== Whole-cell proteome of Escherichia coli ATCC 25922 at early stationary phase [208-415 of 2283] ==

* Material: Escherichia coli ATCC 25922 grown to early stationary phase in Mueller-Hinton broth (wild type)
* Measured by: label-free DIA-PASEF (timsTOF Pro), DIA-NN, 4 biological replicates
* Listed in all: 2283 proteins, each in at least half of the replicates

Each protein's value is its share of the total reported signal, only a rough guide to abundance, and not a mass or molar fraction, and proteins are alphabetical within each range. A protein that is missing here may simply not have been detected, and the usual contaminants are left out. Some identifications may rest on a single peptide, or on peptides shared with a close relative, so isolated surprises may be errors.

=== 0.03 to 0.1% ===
Acetyl-coenzyme A carboxylase carboxyl transferase subunit alpha (accA); Biotin carboxylase (accC); Acetyl-coenzyme A carboxylase carboxyl transferase subunit beta (accD); Isocitrate lyase (aceA); Multidrug efflux pump subunit AcrA (acrA); Probable acrylyl-CoA reductase AcuI (acuI); Adenylate kinase (adk); Glucose-1-phosphatase (agp); Alanine--tRNA ligase (alaS); Aerobic respiration control protein ArcA (arcA); Arginine--tRNA ligase (argS); Aspartate-semialdehyde dehydrogenase (asd); Aspartate--ammonia ligase (asnA); ATP synthase epsilon chain (atpC); ATP synthase subunit b (atpF); Outer membrane protein assembly factor BamB (bamB); Peroxiredoxin Bcp (bcp); Cellulose synthase catalytic subunit [UDP-forming] (bcsA); Large ribosomal subunit assembly factor BipA (bipA); Vitamin B12 transporter BtuB (btuB); Transcriptional activatory protein CaiF (caiF); Carbamoyl phosphate synthase large chain (carB).
Cold shock-like protein CspE (cspE); Carbon storage regulator (csrA); Cytochrome bo(3) ubiquinol oxidase subunit 2 (cyoA); Cytochrome bo(3) ubiquinol oxidase subunit 1 (cyoB); Cysteine--tRNA ligase (cysS); D-alanyl-D-alanine carboxypeptidase DacA (dacA); D-amino acid dehydrogenase (dadA); 2,3,4,5-tetrahydropyridine-2,6-dicarboxylate N-succinyltransferase (dapD); dCTP deaminase (dcd); Aerobic C4-dicarboxylate transport protein (dctA); C4-dicarboxylate transporter DcuA (dcuA); Anaerobic C4-dicarboxylate transporter DcuB (dcuB); Periplasmic serine endoprotease DegP (degP); Purine nucleoside phosphorylase DeoD-type (deoD); RNA polymerase-binding transcription factor DksA (dksA); Thiol:disulfide interchange protein DsbA (dsbA); Dipeptide and tripeptide permease B (dtpB); 1-deoxy-D-xylulose-5-phosphate synthase (dxs); Ecotin (eco); Iron uptake system component EfeO (efeO); Enterobactin synthase component B (entB); Enterobactin synthase component F (entF).
Energy-dependent translational throttle protein EttA (ettA); 3-hydroxydecanoyl-[acyl-carrier-protein] dehydratase (fabA); Malonyl CoA-acyl carrier protein transacylase (fabD); 3-hydroxyacyl-[acyl-carrier-protein] dehydratase FabZ (fabZ); Fructose-1,6-bisphosphatase class 1 (fbp); Fe(2+) transport protein A (feoA); Ferrienterobactin receptor (fepA); Ferric enterobactin transport protein FepE (fepE); DNA-binding protein Fis (fis); FKBP-type 22 kDa peptidyl-prolyl cis-trans isomerase (fklB); FKBP-type peptidyl-prolyl cis-trans isomerase FkpA (fkpA); Flavodoxin 1 (fldA); Bifunctional protein FolD (folD); GTP cyclohydrolase 1 (folE); Ribosome-recycling factor (frr); Bacterial non-heme ferritin (ftnA); ATP-dependent zinc metalloprotease FtsH (ftsH); Cell division protein FtsZ (ftsZ); Fumarate hydratase class I, aerobic (fumA); Galactose-1-phosphate uridylyltransferase (galT); 2-hydroxy-3-oxopropionate reductase (garR); Glyoxylate/hydroxypyruvate reductase B (ghrB).
Glycerol dehydrogenase (gldA); Glucose-1-phosphate adenylyltransferase (glgC); Glutamine--fructose-6-phosphate aminotransferase [isomerizing] (glmS); Glutamine--tRNA ligase (glnS); Glycerol kinase (glpK); Glutamate/aspartate import solute-binding protein (gltI); Glutamate--tRNA ligase (gltX); Phosphoheptose isomerase (gmhA); 2,3-bisphosphoglycerate-independent phosphoglycerate mutase (gpmI); Xanthine-guanine phosphoribosyltransferase (gpt); Glutaredoxin 2 (grxB); Glutaredoxin 4 (grxD); Glutathione S-transferase GstA (gstA); Glutathione S-transferase GstB (gstB); DNA gyrase subunit A (gyrA); Protein HemX (hemX); Purine nucleoside phosphoramidase (hinT); Histidine--tRNA ligase (hisS); ADP-L-glycero-D-manno-heptose-6-epimerase (hldD); ATP-dependent protease ATPase subunit HslU (hslU); ATP-dependent protease subunit HslV (hslV); Hydrogenase-2 large chain (hybC).
Isoleucine--tRNA ligase (ileS); Translation initiation factor IF-2 (infB); Translation initiation factor IF-3 (infC); Cysteine desulfurase IscS (iscS); 4-hydroxy-3-methylbut-2-enyl diphosphate reductase (ispH); 2-amino-3-ketobutyrate coenzyme A ligase (kbl); Maltoporin (lamB); L-lactate dehydrogenase (lldD); S-ribosylhomocysteine lyase (luxS); NAD-dependent malic enzyme (maeA); Maltose/maltodextrin import ATP-binding protein MalK (malK); Maltose operon periplasmic protein (malM); PTS system mannose-specific EIIAB component (manX); PTS system mannose-specific EIIC component (manY); PTS system mannose-specific EIID component (manZ); S-adenosylmethionine synthase (metK); D-methionine-binding lipoprotein MetQ (metQ); Methylglyoxal synthase (mgsA); Septum site-determining protein MinD (minD); Cell shape-determining protein MreB (mreB); 5'-methylthioadenosine/S-adenosylhomocysteine nucleosidase (mtnN); UDP-N-acetylglucosamine 1-carboxyvinyltransferase (murA).
Nucleoside diphosphate kinase (ndk); Oxygen-insensitive NAD(P)H nitroreductase (nfsB); Ribonucleoside-diphosphate reductase 1 subunit alpha (nrdA); Anaerobic ribonucleoside-triphosphate reductase (nrdD); NADH-quinone oxidoreductase subunit B (nuoB); NADH-quinone oxidoreductase subunit C/D (nuoC); NADH-quinone oxidoreductase subunit F (nuoF); NADH-quinone oxidoreductase subunit G (nuoG); NADH-quinone oxidoreductase subunit H (nuoH); NADH-quinone oxidoreductase subunit J (nuoJ); NADH-quinone oxidoreductase subunit L (nuoL); NADH-quinone oxidoreductase subunit M (nuoM); Transcription termination/antitermination protein NusA (nusA); Transcription termination/antitermination protein NusG (nusG); Outer membrane porin F (ompF); DNA-binding dual transcriptional regulator OmpR (ompR); Outer membrane protein X (ompX); Periplasmic oligopeptide-binding protein OppA (oppA); Osmotically-inducible putative lipoprotein OsmE (osmE); Pantothenate synthetase (panC); Peptidase B (pepB); Peptidase E (pepE).
Aminopeptidase N (pepN); Xaa-Pro dipeptidase (pepQ); Phosphoglucomutase (pgm); Phenylalanine--tRNA ligase alpha subunit (pheS); Phenylalanine--tRNA ligase beta subunit (pheT); NAD(P) transhydrogenase subunit beta (pntB); Inorganic pyrophosphatase (ppa); Peptidyl-prolyl cis-trans isomerase B (ppiB); Pyrimidine/purine nucleotide 5'-monophosphate nucleosidase (ppnN); Pyrimidine/purine nucleoside phosphorylase (ppnP); Pyrroline-5-carboxylate reductase (proC); Proline--tRNA ligase (proS); Phosphoenolpyruvate-protein phosphotransferase (ptsI); Phosphoribosylformylglycinamidine synthase (purL); Formate-dependent phosphoribosylglycinamide formyltransferase (purT); Aspartate carbamoyltransferase catalytic subunit (pyrB); CTP synthase (pyrG); Uridylate kinase (pyrH); Aspartate carbamoyltransferase regulatory chain (pyrI); 30S ribosome-binding factor (rbfA); Protein RecA (recA); Transcription termination factor Rho (rho).
GTP cyclohydrolase-2 (ribA); 3,4-dihydroxy-2-butanone 4-phosphate synthase (ribB); Riboflavin synthase (ribC); Ribosome modulation factor (rmf); Exoribonuclease 2 (rnb); Ribonuclease E (rne); Small ribosomal subunit protein bS16 (rpsP); Succinate dehydrogenase iron-sulfur subunit (sdhB); Protein translocase subunit SecY (secY); Selenide, water dikinase (selD); Phosphoserine aminotransferase (serC); Outer membrane lipoprotein SlyB (slyB); FKBP-type peptidyl-prolyl cis-trans isomerase SlyD (slyD); Superoxide dismutase [Mn] (sodA); Biosynthetic arginine decarboxylase (speA); Single-stranded DNA-binding protein (ssb); Stringent starvation protein A (sspA); DNA-binding protein StpA (stpA); Protein Sxy (sxy); L-cystine transporter TcyP (tcyP); L-threonine dehydratase catabolic TdcB (tdcB); Threonine/serine transporter TdcC (tdcC).
Bifunctional aspartokinase/homoserine dehydrogenase 1 (thrA); Threonine synthase (thrC); Pole-localizer protein TmaR (tmaR); Thioredoxin 1 (trxA); Thioredoxin reductase (trxB); Tyrosine--tRNA ligase (tyrS); Ubiquinone biosynthesis accessory factor UbiK (ubiK); Oxidoreductase UcpA (ucpA); Universal stress protein A (uspA); Universal stress protein E (uspE); Universal stress protein UP12 (uspG); DNA helicase II (uvrD); NAD(P)H dehydrogenase (quinone) (wrbA); Inner membrane protein YagU (yagU); Sec translocon accessory complex subunit YajC (yajC); Uncharacterized lipoprotein YajG (yajG); Uncharacterized protein YbeL (ybeL); Ribosomal protein S12 methylthiotransferase accessory factor YcaO (ycaO); Protein YchN (ychN); Uncharacterized protein YdcH (ydcH); Uncharacterized sulfatase YdeN (ydeN); Protein YdgH (ydgH).
TVP38/TMEM64 family inner membrane protein YdjZ (ydjZ); Probable transcriptional regulatory protein YebC (yebC); UPF0381 protein YfcZ (yfcZ); Uncharacterized protein YggE (yggE); Uncharacterized protein YggM (yggM); Probable quinol monooxygenase YgiN (ygiN); RNA-binding protein YhbY (yhbY); Z-ring associated protein G (zapG); Zinc/cadmium/lead-transporting P-type ATPase (zntA); Glucose-6-phosphate 1-dehydrogenase (zwf).